**PDHX Dihydrolipoamide acetyltransferase component of pyruvate dehydrogenase complex in Macaca fascicularis [A0A2K5TRG8]**

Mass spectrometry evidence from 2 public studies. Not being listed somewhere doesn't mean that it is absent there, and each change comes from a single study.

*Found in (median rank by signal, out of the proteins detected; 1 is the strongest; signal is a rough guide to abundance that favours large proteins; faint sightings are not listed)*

* cerebral cortex	rank 730 of 5300 (1 study)
* spinal cord	rank 900 of 5200 (1 study)

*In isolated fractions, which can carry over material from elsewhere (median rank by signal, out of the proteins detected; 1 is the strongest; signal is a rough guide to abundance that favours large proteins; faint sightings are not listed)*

* cerebral cortex, synaptosomes	rank 320 of 7900 (1 study)